Title: rpsG 30S ribosomal protein S7, Acinetobacter baumannii

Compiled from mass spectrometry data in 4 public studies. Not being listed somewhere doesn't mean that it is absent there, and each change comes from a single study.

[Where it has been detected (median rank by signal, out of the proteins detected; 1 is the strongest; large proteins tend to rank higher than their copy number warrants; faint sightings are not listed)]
cultured cells — rank 40 of 1800 (3 studies, 13 to 220)

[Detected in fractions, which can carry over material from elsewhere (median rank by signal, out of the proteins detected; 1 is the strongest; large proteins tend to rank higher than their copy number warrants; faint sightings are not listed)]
cultured cells, culture medium — rank 170 of 820 (1 study)

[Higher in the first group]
lyophilized vs flash-frozen cell pellets before bead-beating — cultured Acinetobacter baumannii multi-drug resistant environmental strain AB472 cells grown in LB broth — 2× (n=5)